**CHLRE_12g484050v5 – 60S ribosomal protein L36, Chlamydomonas reinhardtii**

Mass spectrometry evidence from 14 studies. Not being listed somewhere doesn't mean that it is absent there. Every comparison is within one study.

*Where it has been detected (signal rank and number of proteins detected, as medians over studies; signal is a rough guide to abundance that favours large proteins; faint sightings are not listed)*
cultured cells [no. 340 of 2600 (11 studies, middle half 230 to 610)]

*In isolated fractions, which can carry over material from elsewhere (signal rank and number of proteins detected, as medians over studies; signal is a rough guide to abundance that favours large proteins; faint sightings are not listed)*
cultured cells, nucleus [no. 82 of 460 (1 study)]
culture medium [no. 110 of 450 (1 study)]
cultured cells, thylakoids [no. 340 of 2200 (1 study)]

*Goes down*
very low CO2 (24 h) vs high CO2, in wild type — Chlamydomonas reinhardtii CC-4349 cells grown photoautotrophically — 1.6-fold (n=6)